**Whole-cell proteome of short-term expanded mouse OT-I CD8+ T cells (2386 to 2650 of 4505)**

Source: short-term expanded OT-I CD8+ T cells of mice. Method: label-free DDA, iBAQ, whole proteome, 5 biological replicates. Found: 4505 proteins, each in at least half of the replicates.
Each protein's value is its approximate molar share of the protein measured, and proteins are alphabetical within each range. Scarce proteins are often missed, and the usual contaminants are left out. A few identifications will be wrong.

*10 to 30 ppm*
• 2410004B18Rik
• Abcb7
• Acot2/Acot1
• Acot8
• Adam10
• Afg3l2
• Agps
• Ak4
• Akt2
• Aldh3a2
• Anxa4
• Ap2a2
• Ap3b1
• Appl1
• Arhgap25
• Armc6
• Atp6v0d1
• Atp6v1c1
• Bcl2l11
• Birc5
• Carm1
• Casp1
• Cblb
• Ccdc6
• Ccm2
• Ccna2
• Ccnt1
• Cdc40
• Cdk9
• Cebpz
• Cenpv
• Cep43
• Chaf1a
• Chaf1b
• Chmp6
• Ciao1
• Cip2a
• Cks2
• Cmas
• Cnot11
• Cnot2
• Commd1
• Commd10
• Cops7b
• Cox20
• Cpsf1
• Cpsf7
• Creld2
• Cstf3
• Ctla2a
• Ctr9
• Ctsb
• Cul3
• Cwc22
• Cwc27
• Cyb5r1
• Cyria
• Dctn4
• Dcun1d1
• Ddx20
• Ddx51
• Ddx52
• Degs1
• Derl1
• Dhrs1
• Dhrs7b
• Dhx16
• Diablo
• Dmap1
• Dnmt3a
• Dock10
• Dok2
• Dpp9
• Dtd1
• Eci2
• Eif2ak2
• Eif3j1
• Eif4e2
• Eloa
• Epb41l2
• Ephx1
• Erlin2
• Ethe1
• Faah
• Fadd
• Faf1
• Fbxo22
• Fgfr1op2
• Fhl3
• Fsaf1
• gag-pol
• Galk2
• Gbp3
• Gclm
• Gins1
• Glb1
• Gmpr2
• Gnl1
• Grcc10
• Hccs
• Hdac7
• Hgh1
• Hmg20a
• Hsdl2
• Htatip2
• Htra2
• Ikbkg
• Ilkap
• Inpp4b
• Ipcef1
• Irf2
• Irf2bp2
• Irgm2
• Isca2
• Ist1
• Ivd
• Jak1
• Jmjd6
• Klhdc4
• Kpna4
• Lage3
• Lamp1
• Larp4
• Larp4b
• Las1l
• Ldb1
• Llph
• LRWD1
• Mad1l1
• Map1s
• Mark2
• Mavs
• Metap2
• Mff
• Mnat1
• Morf4l1
• Mov10
• Mrps10
• Mrps11
• Mrps15
• Mrps31
• Mrps9
• Mrrf
• Msi2
• Msra
• Mta3
• Mvp
• Mzt2
• Nab2
• Nat2
• Nceh1
• Nck1
• Ncstn
• Ngly1
• Nip7
• Nipsnap2
• Nol11
• Npepl1
• Nrdc
• Nrm
• Ntmt1
• Ntpcr
• Nudcd1
• Nudt16l1
• Nup85
• Ogfr
• Opa1
• Osbpl8
• Papola
• Parn
• Pbrm1
• Pcca
• Pck2
• Pdcd2
• Pde12
• Pde6d
• Pelp1
• Pgm2
• Pih1d1
• Pik3r1
• Plcg1
• Plek
• Polr1g
• Polr2j
• Ppil2
• Ppm1f
• Ppp4r2
• Ppt1
• Prcc
• Prp4k
• Prrc1
• Ptrhd1
• Pwp2
• Rab4b
• Rabac1
• Rbm12
• Rbm26
• Rbm27
• Rcor1
• Rftn1
• Ric8a
• Rigi
• Riox1
• Rnf13
• Rnf20
• Rnf40
• Rpf1
• Rrp8
• Rsrc2
• Safb2
• Sap30bp
• Scaf8
• Sdr39u1
• Sec63
• Selenot
• Sema4d
• Serpinb6b
• Setd7
• Sfxn3
• Slc25a10
• Slc39a7
• Slk
• Smpd4
• Snx9
• Spin1
• Srprb
• Stap1
• Stat5b
• Stx12
• Sugp1
• Surf1
• Surf2
• Suv39h1
• Taf10
• Taf15
• Tbc1d10b
• Tbx21
• Terf2ip
• Thoc3
• Thoc6
• Tm9sf3
• Tmem160
• Tnip1
• Toe1
• Tsc22d4
• Tssc4
• Uba6
• Ube2g1
• Ubr7
• Ugdh
• Uso1
• Usp15
• Usp4
• Utp6
• Vrk3
• Wdr74
• Wrnip1
• Wtap
• Xpo5
• Xpo7
• Yars2
• Ythdc1
• Zc3h14
• Zmat2
• Zranb2